recql ATP-dependent DNA helicase, Xenopus laevis [Q32NN1]

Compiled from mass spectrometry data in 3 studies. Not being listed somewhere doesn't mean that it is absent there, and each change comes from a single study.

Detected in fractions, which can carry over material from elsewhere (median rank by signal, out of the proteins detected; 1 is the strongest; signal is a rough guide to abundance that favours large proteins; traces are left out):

  egg extract, chromatin — no. 250 of 1100 (2 studies, 210 to 290)

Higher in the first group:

  sperm chromatin re-isolated from Xenopus laevis egg extract | UV-C irradiated DNA vs untreated DNA | 2x (n=4)
  chromatin-bound proteins from sperm chromatin incubated in Xenopus laevis egg extract | UV-C (2000 J/m2) treated vs untreated sperm chromatin, both in mock-depleted extract | 3.3x (n=4)

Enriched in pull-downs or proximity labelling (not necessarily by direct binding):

  DNA-bead pull-downs from Xenopus laevis egg extract | DNA beads vs control | 54x (n=4)